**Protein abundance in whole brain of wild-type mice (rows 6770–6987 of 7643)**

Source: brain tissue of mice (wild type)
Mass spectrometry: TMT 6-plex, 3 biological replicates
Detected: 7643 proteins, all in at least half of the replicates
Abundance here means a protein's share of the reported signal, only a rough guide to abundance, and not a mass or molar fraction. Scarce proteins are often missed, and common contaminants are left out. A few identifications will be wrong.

{"rank": 6770, "gene": "Utp3", "protein_name": "Something about silencing protein 10", "abundance (ppm)": 6.7}
{"rank": 6771, "gene": "Crtc2", "protein_name": "CREB-regulated transcription coactivator 2", "abundance (ppm)": 6.6}
{"rank": 6772, "gene": "Vamp8", "protein_name": "Vesicle-associated membrane protein 8", "abundance (ppm)": 6.6}
{"rank": 6773, "gene": "Cuedc1", "protein_name": "Cuedc1 protein", "abundance (ppm)": 6.6}
{"rank": 6774, "gene": "Slc29a2", "protein_name": "Equilibrative nucleoside transporter 2", "abundance (ppm)": 6.6}
{"rank": 6775, "gene": "Ddx54", "protein_name": "Putative uncharacterized protein", "abundance (ppm)": 6.6}
{"rank": 6776, "gene": "Mest", "protein_name": "Mesoderm-specific transcript protein", "abundance (ppm)": 6.6}
{"rank": 6777, "gene": "Tsr1", "protein_name": "Pre-rRNA-processing protein TSR1 homolog", "abundance (ppm)": 6.6}
{"rank": 6778, "gene": "Ctu1", "protein_name": "Cytoplasmic tRNA 2-thiolation protein 1", "abundance (ppm)": 6.6}
{"rank": 6779, "gene": "Myo9b", "protein_name": "Unconventional myosin-IXb", "abundance (ppm)": 6.6}
{"rank": 6780, "gene": "Chrnb2", "protein_name": "Neuronal acetylcholine receptor subunit beta-2", "abundance (ppm)": 6.6}
{"rank": 6781, "gene": "Ttc14", "protein_name": "Tetratricopeptide repeat protein 14", "abundance (ppm)": 6.6}
{"rank": 6782, "gene": "Mavs", "protein_name": "Mitochondrial antiviral-signaling protein", "abundance (ppm)": 6.6}
{"rank": 6783, "gene": "Recql", "protein_name": "RecQ protein-like", "abundance (ppm)": 6.6}
{"rank": 6784, "gene": "Rfc3", "protein_name": "Replication factor C subunit 3", "abundance (ppm)": 6.6}
{"rank": 6785, "gene": "Pde7b", "protein_name": "cAMP-specific 3',5'-cyclic phosphodiesterase 7B", "abundance (ppm)": 6.6}
{"rank": 6786, "gene": "Hspbap1", "protein_name": "HSPB1-associated protein 1", "abundance (ppm)": 6.6}
{"rank": 6787, "gene": "Coa6", "protein_name": "Cytochrome c oxidase assembly factor 6 homolog", "abundance (ppm)": 6.6}
{"rank": 6788, "gene": "Dmac2", "protein_name": "Distal membrane-arm assembly complex protein 2", "abundance (ppm)": 6.6}
{"rank": 6789, "gene": "Rundc1", "protein_name": "RUN domain-containing protein 1", "abundance (ppm)": 6.6}
{"rank": 6790, "gene": "Bfar", "protein_name": "Bifunctional apoptosis regulator", "abundance (ppm)": 6.6}
{"rank": 6791, "gene": "Igdcc4", "protein_name": "Immunoglobulin superfamily DCC subclass member 4", "abundance (ppm)": 6.6}
{"rank": 6792, "gene": "Emg1", "protein_name": "EMG1 nucleolar protein homolog (S. cerevisiae), isoform CRA_a", "abundance (ppm)": 6.5}
{"rank": 6793, "gene": "Qpct", "protein_name": "Glutaminyl-peptide cyclotransferase", "abundance (ppm)": 6.5}
{"rank": 6794, "gene": "Plaat3", "protein_name": "Phospholipase A and acyltransferase 3", "abundance (ppm)": 6.5}
{"rank": 6795, "gene": "Ralgps2", "protein_name": "Ras-specific guanine nucleotide-releasing factor RalGPS2", "abundance (ppm)": 6.5}
{"rank": 6796, "gene": "Stk16", "protein_name": "Serine/threonine-protein kinase 16", "abundance (ppm)": 6.5}
{"rank": 6797, "gene": "Reep6", "protein_name": "Receptor expression-enhancing protein 6", "abundance (ppm)": 6.5}
{"rank": 6798, "gene": "Rcor3", "protein_name": "REST corepressor 3", "abundance (ppm)": 6.5}
{"rank": 6799, "gene": "Ocln", "protein_name": "Occludin", "abundance (ppm)": 6.5}
{"rank": 6800, "gene": "Pigo", "protein_name": "MFLJ00350 protein", "abundance (ppm)": 6.5}
{"rank": 6801, "gene": "Znf536", "protein_name": "Zinc finger protein 536", "abundance (ppm)": 6.5}
{"rank": 6802, "gene": "Pter", "protein_name": "N-acetyltaurine hydrolase", "abundance (ppm)": 6.5}
{"rank": 6803, "gene": "Pak6", "protein_name": "p21 (CDKN1A)-activated kinase 6", "abundance (ppm)": 6.5}
{"rank": 6804, "gene": "Ryr1", "protein_name": "Ryanodine receptor 1", "abundance (ppm)": 6.5}
{"rank": 6805, "gene": "Sema4c", "protein_name": "Semaphorin-4C", "abundance (ppm)": 6.5}
{"rank": 6806, "gene": "Kcnk10", "protein_name": "RIKEN cDNA 1700024D23, isoform CRA_c", "abundance (ppm)": 6.5}
{"rank": 6807, "gene": "Kdm8", "protein_name": "Bifunctional peptidase and arginyl-hydroxylase JMJD5", "abundance (ppm)": 6.5}
{"rank": 6808, "gene": "Cluap1", "protein_name": "Clusterin-associated protein 1", "abundance (ppm)": 6.5}
{"rank": 6809, "gene": "Mafg", "protein_name": "Transcription factor MafG", "abundance (ppm)": 6.5}
{"rank": 6810, "gene": "Hrh1", "protein_name": "Histamine H1 receptor", "abundance (ppm)": 6.5}
{"rank": 6811, "gene": "Sowahb", "protein_name": "Ankyrin repeat domain-containing protein SOWAHB", "abundance (ppm)": 6.4}
{"rank": 6812, "gene": "Slc39a14", "protein_name": "Metal cation symporter ZIP14", "abundance (ppm)": 6.4}
{"rank": 6813, "gene": "Fbxl15", "protein_name": "F-box/LRR-repeat protein 15", "abundance (ppm)": 6.4}
{"rank": 6814, "gene": "P4htm", "protein_name": "Transmembrane prolyl 4-hydroxylase", "abundance (ppm)": 6.4}
{"rank": 6815, "gene": "Ptprk", "protein_name": "Receptor-type tyrosine-protein phosphatase kappa", "abundance (ppm)": 6.4}
{"rank": 6816, "gene": "Hmbox1", "protein_name": "Homeobox-containing protein 1", "abundance (ppm)": 6.4}
{"rank": 6817, "gene": "Ehhadh", "protein_name": "Peroxisomal bifunctional enzyme", "abundance (ppm)": 6.4}
{"rank": 6818, "gene": "Psen1", "protein_name": "Presenilin", "abundance (ppm)": 6.4}
{"rank": 6819, "gene": "Kptn", "protein_name": "Kaptin", "abundance (ppm)": 6.4}
{"rank": 6820, "gene": "Arhgef28", "protein_name": "Rho guanine nucleotide exchange factor 28", "abundance (ppm)": 6.4}
{"rank": 6821, "gene": "Arfrp1", "protein_name": "ADP-ribosylation factor-related protein 1", "abundance (ppm)": 6.4}
{"rank": 6822, "gene": "Nktr", "protein_name": "NK-tumor recognition protein", "abundance (ppm)": 6.4}
{"rank": 6823, "gene": "St8sia5", "protein_name": "Alpha-2,8-sialyltransferase 8E", "abundance (ppm)": 6.4}
{"rank": 6824, "gene": "Nudt14", "protein_name": "Uridine diphosphate glucose pyrophosphatase NUDT14", "abundance (ppm)": 6.4}
{"rank": 6825, "gene": "Ttc17", "protein_name": "Tetratricopeptide repeat protein 17", "abundance (ppm)": 6.4}
{"rank": 6826, "gene": "Spred3", "protein_name": "Sprouty-related, EVH1 domain-containing protein 3", "abundance (ppm)": 6.4}
{"rank": 6827, "gene": "Acat3", "protein_name": "Acetyl-Coenzyme A acetyltransferase 3", "abundance (ppm)": 6.4}
{"rank": 6828, "gene": "Kcnj9", "protein_name": "G protein-gated K+ channel subunit 3 GIRK3", "abundance (ppm)": 6.4}
{"rank": 6829, "gene": "Suds3", "protein_name": "Sin3 histone deacetylase corepressor complex component SDS3", "abundance (ppm)": 6.4}
{"rank": 6830, "gene": "Erf", "protein_name": "ETS domain-containing transcription factor ERF", "abundance (ppm)": 6.4}
{"rank": 6831, "gene": "Kcnc2", "protein_name": "Voltage-gated potassium channel KCNC2", "abundance (ppm)": 6.4}
{"rank": 6832, "gene": "4931406P16Rik", "protein_name": "DUF4745 domain-containing protein", "abundance (ppm)": 6.4}
{"rank": 6833, "gene": "Apba3", "protein_name": "Amyloid-beta A4 precursor protein-binding family A member 3", "abundance (ppm)": 6.4}
{"rank": 6834, "gene": "Smurf2", "protein_name": "E3 ubiquitin-protein ligase SMURF2", "abundance (ppm)": 6.4}
{"rank": 6835, "gene": "Tmem237", "protein_name": "Transmembrane protein 237", "abundance (ppm)": 6.4}
{"rank": 6836, "gene": "Ints5", "protein_name": "Integrator complex subunit 5", "abundance (ppm)": 6.4}
{"rank": 6837, "gene": "Dync2li1", "protein_name": "Cytoplasmic dynein 2 light intermediate chain 1", "abundance (ppm)": 6.4}
{"rank": 6838, "gene": "Peli1", "protein_name": "Putative uncharacterized protein", "abundance (ppm)": 6.3}
{"rank": 6839, "gene": "Tusc2", "protein_name": "Tumor suppressor candidate 2", "abundance (ppm)": 6.3}
{"rank": 6840, "gene": "Cmc2", "protein_name": "COX assembly mitochondrial protein 2 homolog", "abundance (ppm)": 6.3}
{"rank": 6841, "gene": "B630019K06Rik", "protein_name": "Protein B630019K06Rik", "abundance (ppm)": 6.3}
{"rank": 6842, "gene": "Gtpbp8", "protein_name": "GTP-binding protein 8", "abundance (ppm)": 6.3}
{"rank": 6843, "gene": "Gm4788", "protein_name": "Complement factor H-related protein", "abundance (ppm)": 6.3}
{"rank": 6844, "gene": "Tmem161b", "protein_name": "Transmembrane protein 161B", "abundance (ppm)": 6.3}
{"rank": 6845, "gene": "Stac2", "protein_name": "SH3 and cysteine-rich domain-containing protein 2", "abundance (ppm)": 6.3}
{"rank": 6846, "gene": "Plekhf2", "protein_name": "Pleckstrin homology domain-containing family F member 2", "abundance (ppm)": 6.3}
{"rank": 6847, "gene": "Apaf1", "protein_name": "MKIAA0413 protein", "abundance (ppm)": 6.3}
{"rank": 6848, "gene": "Nalf1", "protein_name": "NALCN channel auxiliary factor 1", "abundance (ppm)": 6.3}
{"rank": 6849, "gene": "Cdh4", "protein_name": "Cadherin-4", "abundance (ppm)": 6.3}
{"rank": 6850, "gene": "Brf1", "protein_name": "BRF1 homolog, subunit of RNA polymerase III transcription initiation factor IIIB (S. cerevisiae)", "abundance (ppm)": 6.3}
{"rank": 6851, "gene": "Rbx1", "protein_name": "E3 ubiquitin-protein ligase RBX1", "abundance (ppm)": 6.3}
{"rank": 6852, "gene": "Hebp2", "protein_name": "Heme-binding protein 2", "abundance (ppm)": 6.3}
{"rank": 6853, "gene": "Frmpd1", "protein_name": "FERM and PDZ domain-containing protein 1", "abundance (ppm)": 6.3}
{"rank": 6854, "gene": "Thap11", "protein_name": "THAP domain-containing protein 11", "abundance (ppm)": 6.3}
{"rank": 6855, "gene": "Pbx1", "protein_name": "Pre-B-cell leukemia transcription factor 1", "abundance (ppm)": 6.3}
{"rank": 6856, "gene": "Zbed5", "protein_name": "SCAN domain containing 3", "abundance (ppm)": 6.3}
{"rank": 6857, "gene": "Rnf112", "protein_name": "RING finger protein 112", "abundance (ppm)": 6.3}
{"rank": 6858, "gene": "Ap4m1", "protein_name": "Putative uncharacterized protein", "abundance (ppm)": 6.3}
{"rank": 6859, "gene": "Rnd2", "protein_name": "Rho family GTPase 2", "abundance (ppm)": 6.2}
{"rank": 6860, "gene": "Mzt1", "protein_name": "Mitotic-spindle organizing protein 1", "abundance (ppm)": 6.2}
{"rank": 6861, "gene": "Tmlhe", "protein_name": "Trimethyllysine dioxygenase, mitochondrial", "abundance (ppm)": 6.2}
{"rank": 6862, "gene": "Casc3", "protein_name": "Protein CASC3", "abundance (ppm)": 6.2}
{"rank": 6863, "gene": "Dohh", "protein_name": "Deoxyhypusine hydroxylase", "abundance (ppm)": 6.2}
{"rank": 6864, "gene": "Tmppe", "protein_name": "Protein Tmppe", "abundance (ppm)": 6.2}
{"rank": 6865, "gene": "Asb1", "protein_name": "Ankyrin repeat and SOCS box-containing protein 1, isoform CRA_a", "abundance (ppm)": 6.2}
{"rank": 6866, "gene": "Dhfr", "protein_name": "Dihydrofolate reductase", "abundance (ppm)": 6.2}
{"rank": 6867, "gene": "Dtx3l", "protein_name": "E3 ubiquitin-protein ligase DTX3L", "abundance (ppm)": 6.2}
{"rank": 6868, "gene": "Dcp2", "protein_name": "Putative uncharacterized protein", "abundance (ppm)": 6.2}
{"rank": 6869, "gene": "Cebpz", "protein_name": "CCAAT/enhancer-binding protein zeta", "abundance (ppm)": 6.2}
{"rank": 6870, "gene": "Ccdc43", "protein_name": "Coiled-coil domain-containing protein 43", "abundance (ppm)": 6.2}
{"rank": 6871, "gene": "Afm", "protein_name": "Afamin", "abundance (ppm)": 6.2}
{"rank": 6872, "gene": "Flt3", "protein_name": "Tyrosine-protein kinase receptor", "abundance (ppm)": 6.2}
{"rank": 6873, "gene": "Itga2b", "protein_name": "Integrin alpha 2b", "abundance (ppm)": 6.2}
{"rank": 6874, "gene": "Lyrm1", "protein_name": "LYR motif-containing protein 1", "abundance (ppm)": 6.1}
{"rank": 6875, "gene": "Pkd2", "protein_name": "Polycystin-2", "abundance (ppm)": 6.1}
{"rank": 6876, "gene": "Trabd", "protein_name": "TraB domain-containing protein", "abundance (ppm)": 6.1}
{"rank": 6877, "gene": "Ecel1", "protein_name": "Putative uncharacterized protein", "abundance (ppm)": 6.1}
{"rank": 6878, "gene": "Dnajc18", "protein_name": "DnaJ homolog subfamily C member 18", "abundance (ppm)": 6.1}
{"rank": 6879, "gene": "Sdk1", "protein_name": "Protein sidekick-1", "abundance (ppm)": 6.1}
{"rank": 6880, "gene": "Mphosph8", "protein_name": "M-phase phosphoprotein 8", "abundance (ppm)": 6.1}
{"rank": 6881, "gene": "Slit1", "protein_name": "Slit homolog 1 protein", "abundance (ppm)": 6.1}
{"rank": 6882, "gene": "Dok6", "protein_name": "Docking protein 6", "abundance (ppm)": 6.1}
{"rank": 6883, "gene": "Tut1", "protein_name": "Speckle targeted PIP5K1A-regulated poly(A) polymerase", "abundance (ppm)": 6.1}
{"rank": 6884, "gene": "Rpp30", "protein_name": "Ribonuclease P protein subunit p30", "abundance (ppm)": 6.1}
{"rank": 6885, "gene": "Mxra8", "protein_name": "Matrix remodeling-associated protein 8", "abundance (ppm)": 6.1}
{"rank": 6886, "gene": "Ica1l", "protein_name": "Islet cell autoantigen 1-like protein", "abundance (ppm)": 6}
{"rank": 6887, "gene": "Tmem175", "protein_name": "Endosomal/lysosomal proton channel TMEM175", "abundance (ppm)": 6}
{"rank": 6888, "gene": "Fbxw8", "protein_name": "F-box/WD repeat-containing protein 8", "abundance (ppm)": 6}
{"rank": 6889, "gene": "Tbc1d25", "protein_name": "TBC1 domain family member 25", "abundance (ppm)": 6}
{"rank": 6890, "gene": "Agt", "protein_name": "Angiotensinogen", "abundance (ppm)": 6}
{"rank": 6891, "gene": "Ddo", "protein_name": "D-aspartate oxidase", "abundance (ppm)": 6}
{"rank": 6892, "gene": "Rnf126", "protein_name": "Putative uncharacterized protein", "abundance (ppm)": 6}
{"rank": 6893, "gene": "Tmem135", "protein_name": "Transmembrane protein 135", "abundance (ppm)": 6}
{"rank": 6894, "gene": "Mt1", "protein_name": "Metallothionein-1", "abundance (ppm)": 6}
{"rank": 6895, "gene": "Pf4", "protein_name": "C-X-C motif chemokine", "abundance (ppm)": 6}
{"rank": 6896, "gene": "Zfp37", "protein_name": "Zinc finger protein 37", "abundance (ppm)": 6}
{"rank": 6897, "gene": "Crhbp", "protein_name": "Corticotropin-releasing factor-binding protein", "abundance (ppm)": 6}
{"rank": 6898, "gene": "Mcub", "protein_name": "Calcium uniporter regulatory subunit MCUb, mitochondrial", "abundance (ppm)": 6}
{"rank": 6899, "gene": "Tada3", "protein_name": "Transcriptional adapter 3", "abundance (ppm)": 6}
{"rank": 6900, "gene": "Zfand5", "protein_name": "AN1-type zinc finger protein 5", "abundance (ppm)": 6}
{"rank": 6901, "gene": "Scube1", "protein_name": "Signal peptide, CUB and EGF-like domain-containing protein 1", "abundance (ppm)": 6}
{"rank": 6902, "gene": "Ap1ar", "protein_name": "AP1AR", "abundance (ppm)": 6}
{"rank": 6903, "gene": "Arhgef4", "protein_name": "Rho guanine nucleotide exchange factor 4", "abundance (ppm)": 6}
{"rank": 6904, "gene": "Pltp", "protein_name": "Phospholipid transfer protein", "abundance (ppm)": 6}
{"rank": 6905, "gene": "Sesn3", "protein_name": "Sestrin-3", "abundance (ppm)": 6}
{"rank": 6906, "gene": "Dimt1", "protein_name": "Putative uncharacterized protein", "abundance (ppm)": 6}
{"rank": 6907, "gene": "Alkbh8", "protein_name": "tRNA (carboxymethyluridine(34)-5-O)-methyltransferase ALKBH8", "abundance (ppm)": 5.9}
{"rank": 6908, "gene": "Lamtor5", "protein_name": "Ragulator complex protein LAMTOR5", "abundance (ppm)": 5.9}
{"rank": 6909, "gene": "Bbs9", "protein_name": "Protein PTHB1", "abundance (ppm)": 5.9}
{"rank": 6910, "gene": "Ebag9", "protein_name": "Receptor-binding cancer antigen expressed on SiSo cells", "abundance (ppm)": 5.9}
{"rank": 6911, "gene": "Zdhhc13", "protein_name": "Palmitoyltransferase ZDHHC13", "abundance (ppm)": 5.9}
{"rank": 6912, "gene": "Vps13b", "protein_name": "Intermembrane lipid transfer protein VPS13B", "abundance (ppm)": 5.9}
{"rank": 6913, "gene": "Wdr53", "protein_name": "WD repeat-containing protein 53", "abundance (ppm)": 5.9}
{"rank": 6914, "gene": "Sh3bp5", "protein_name": "SH3 domain-binding protein 5", "abundance (ppm)": 5.9}
{"rank": 6915, "gene": "Kcnf1", "protein_name": "Potassium voltage-gated channel subfamily F member 1", "abundance (ppm)": 5.9}
{"rank": 6916, "gene": "E2f4", "protein_name": "Transcription factor E2F4", "abundance (ppm)": 5.9}
{"rank": 6917, "gene": "Traf3ip1", "protein_name": "TRAF3-interacting protein 1", "abundance (ppm)": 5.9}
{"rank": 6918, "gene": "Farp2", "protein_name": "FERM, ARHGEF and pleckstrin domain-containing protein 2", "abundance (ppm)": 5.9}
{"rank": 6919, "gene": "Lass1", "protein_name": "LAG1 homolog, ceramide synthase 1", "abundance (ppm)": 5.9}
{"rank": 6920, "gene": "Grk5", "protein_name": "Putative uncharacterized protein", "abundance (ppm)": 5.9}
{"rank": 6921, "gene": "Esam", "protein_name": "Endothelial cell-selective adhesion molecule", "abundance (ppm)": 5.8}
{"rank": 6922, "gene": "Serpina3m", "protein_name": "Serine protease inhibitor A3M", "abundance (ppm)": 5.8}
{"rank": 6923, "gene": "Gadd45gip1", "protein_name": "Large ribosomal subunit protein mL64", "abundance (ppm)": 5.8}
{"rank": 6924, "gene": "Wdr55", "protein_name": "WD repeat-containing protein 55", "abundance (ppm)": 5.8}
{"rank": 6925, "gene": "Stard3", "protein_name": "START domain containing 3, isoform CRA_c", "abundance (ppm)": 5.8}
{"rank": 6926, "gene": "Ascc2", "protein_name": "Activating signal cointegrator 1 complex subunit 2", "abundance (ppm)": 5.8}
{"rank": 6927, "gene": "Rpgrip1l", "protein_name": "Protein fantom", "abundance (ppm)": 5.8}
{"rank": 6928, "gene": "Tapbp", "protein_name": "TAP binding protein", "abundance (ppm)": 5.8}
{"rank": 6929, "gene": "Lrrc14", "protein_name": "Leucine-rich repeat-containing protein 14", "abundance (ppm)": 5.8}
{"rank": 6930, "gene": "Ccdc23", "protein_name": "Coiled-coil domain containing 23, isoform CRA_c", "abundance (ppm)": 5.8}
{"rank": 6931, "gene": "Xxylt1", "protein_name": "Xyloside xylosyltransferase 1", "abundance (ppm)": 5.8}
{"rank": 6932, "gene": "Borcs8", "protein_name": "BLOC-1-related complex subunit 8", "abundance (ppm)": 5.8}
{"rank": 6933, "gene": "Ccnh", "protein_name": "Cyclin-H", "abundance (ppm)": 5.8}
{"rank": 6934, "gene": "Krt8", "protein_name": "Keratin, type II cytoskeletal 8", "abundance (ppm)": 5.8}
{"rank": 6935, "gene": "Plekhf1", "protein_name": "Pleckstrin homology domain-containing family F member 1", "abundance (ppm)": 5.8}
{"rank": 6936, "gene": "Gtpbp10", "protein_name": "GTP-binding protein 10", "abundance (ppm)": 5.8}
{"rank": 6937, "gene": "Nostrin", "protein_name": "Nostrin", "abundance (ppm)": 5.8}
{"rank": 6938, "gene": "Gpalpp1", "protein_name": "GPALPP motifs-containing protein 1", "abundance (ppm)": 5.8}
{"rank": 6939, "gene": "Ctnnal1", "protein_name": "Alpha-catulin", "abundance (ppm)": 5.8}
{"rank": 6940, "gene": "Wipf1", "protein_name": "WAS/WASL-interacting protein family member 1", "abundance (ppm)": 5.8}
{"rank": 6941, "gene": "Cars", "protein_name": "Cars protein", "abundance (ppm)": 5.8}
{"rank": 6942, "gene": "Wdr74", "protein_name": "WD repeat-containing protein 74", "abundance (ppm)": 5.8}
{"rank": 6943, "gene": "Uqcc5", "protein_name": "Ubiquinol-cytochrome c reductase complex assembly factor 5", "abundance (ppm)": 5.8}
{"rank": 6944, "gene": "Polr1c", "protein_name": "Polr1c protein", "abundance (ppm)": 5.8}
{"rank": 6945, "gene": "Q9D7E4", "protein_name": "UPF0449 protein C19orf25 homolog", "abundance (ppm)": 5.8}
{"rank": 6946, "gene": "Faap100", "protein_name": "Fanconi anemia core complex-associated protein 100", "abundance (ppm)": 5.7}
{"rank": 6947, "gene": "Tor3a", "protein_name": "Torsin-3A", "abundance (ppm)": 5.7}
{"rank": 6948, "gene": "Slc7a1", "protein_name": "High affinity cationic amino acid transporter 1", "abundance (ppm)": 5.7}
{"rank": 6949, "gene": "Phf21a", "protein_name": "PHD finger protein 21A", "abundance (ppm)": 5.7}
{"rank": 6950, "gene": "Rgl3", "protein_name": "Ral guanine nucleotide dissociation stimulator-like 3", "abundance (ppm)": 5.7}
{"rank": 6951, "gene": "Plpp6", "protein_name": "Polyisoprenoid diphosphate/phosphate phosphohydrolase PLPP6", "abundance (ppm)": 5.7}
{"rank": 6952, "gene": "Ssh1", "protein_name": "Protein phosphatase Slingshot homolog 1", "abundance (ppm)": 5.7}
{"rank": 6953, "gene": "Serping1", "protein_name": "Plasma protease C1 inhibitor", "abundance (ppm)": 5.7}
{"rank": 6954, "gene": "Gpbp1", "protein_name": "Vasculin", "abundance (ppm)": 5.7}
{"rank": 6955, "gene": "Dicer1", "protein_name": "Endoribonuclease Dicer", "abundance (ppm)": 5.7}
{"rank": 6956, "gene": "Gstm6", "protein_name": "Glutathione S-transferase Mu 6", "abundance (ppm)": 5.7}
{"rank": 6957, "gene": "Mup9", "protein_name": "Protein Mup9", "abundance (ppm)": 5.7}
{"rank": 6958, "gene": "Oaf", "protein_name": "Out at first protein homolog", "abundance (ppm)": 5.7}
{"rank": 6959, "gene": "Trps1", "protein_name": "Zinc finger transcription factor Trps1", "abundance (ppm)": 5.7}
{"rank": 6960, "gene": "Rfc2", "protein_name": "Putative uncharacterized protein", "abundance (ppm)": 5.6}
{"rank": 6961, "gene": "Zfp428", "protein_name": "Zinc finger protein 428", "abundance (ppm)": 5.6}
{"rank": 6962, "gene": "Map3k9", "protein_name": "Mitogen-activated protein kinase kinase kinase 9", "abundance (ppm)": 5.6}
{"rank": 6963, "gene": "Dusp23", "protein_name": "Dual specificity protein phosphatase 23", "abundance (ppm)": 5.6}
{"rank": 6964, "gene": "Plekhg5", "protein_name": "Pleckstrin homology domain-containing family G member 5", "abundance (ppm)": 5.6}
{"rank": 6965, "gene": "Igfbp5", "protein_name": "Insulin-like growth factor binding protein 5, isoform CRA_a", "abundance (ppm)": 5.6}
{"rank": 6966, "gene": "Ctbs", "protein_name": "Di-N-acetylchitobiase", "abundance (ppm)": 5.6}
{"rank": 6967, "gene": "Clec3b", "protein_name": "Tetranectin", "abundance (ppm)": 5.6}
{"rank": 6968, "gene": "Ccdc134", "protein_name": "Coiled-coil domain-containing protein 134", "abundance (ppm)": 5.6}
{"rank": 6969, "gene": "Ring1", "protein_name": "Ring finger protein 1", "abundance (ppm)": 5.6}
{"rank": 6970, "gene": "Ikbip", "protein_name": "Inhibitor of nuclear factor kappa-B kinase-interacting protein", "abundance (ppm)": 5.6}
{"rank": 6971, "gene": "Chst1", "protein_name": "Sulfotransferase", "abundance (ppm)": 5.6}
{"rank": 6972, "gene": "Cdan1", "protein_name": "Codanin-1", "abundance (ppm)": 5.6}
{"rank": 6973, "gene": "Gm561", "protein_name": "Gene model 561, (NCBI)", "abundance (ppm)": 5.6}
{"rank": 6974, "gene": "Dbr1", "protein_name": "Lariat debranching enzyme", "abundance (ppm)": 5.6}
{"rank": 6975, "gene": "Brpf1", "protein_name": "Protein Brpf1", "abundance (ppm)": 5.6}
{"rank": 6976, "gene": "Nipa1", "protein_name": "Magnesium transporter NIPA1", "abundance (ppm)": 5.6}
{"rank": 6977, "gene": "Esrrg", "protein_name": "Estrogen-related receptor gamma", "abundance (ppm)": 5.6}
{"rank": 6978, "gene": "Nab1", "protein_name": "NGFI-A-binding protein 1", "abundance (ppm)": 5.6}
{"rank": 6979, "gene": "Ndst1", "protein_name": "Bifunctional heparan sulfate N-deacetylase/N-sulfotransferase 1", "abundance (ppm)": 5.5}
{"rank": 6980, "gene": "Kcnh2", "protein_name": "Voltage-gated inwardly rectifying potassium channel KCNH2", "abundance (ppm)": 5.5}
{"rank": 6981, "gene": "Clcn7", "protein_name": "Chloride channel 7", "abundance (ppm)": 5.5}
{"rank": 6982, "gene": "Nhsl3", "protein_name": "NHS-like protein 3", "abundance (ppm)": 5.5}
{"rank": 6983, "gene": "Gas6", "protein_name": "Growth arrest-specific protein 6", "abundance (ppm)": 5.5}
{"rank": 6984, "gene": "Hddc3", "protein_name": "Guanosine-3',5'-bis(diphosphate) 3'-pyrophosphohydrolase MESH1", "abundance (ppm)": 5.5}
{"rank": 6985, "gene": "Nfxl1", "protein_name": "Protein Nfxl1", "abundance (ppm)": 5.5}
{"rank": 6986, "gene": "Tgfbr1", "protein_name": "Tgfbr1 protein", "abundance (ppm)": 5.5}
{"rank": 6987, "gene": "Ints2", "protein_name": "Integrator complex subunit 2", "abundance (ppm)": 5.5}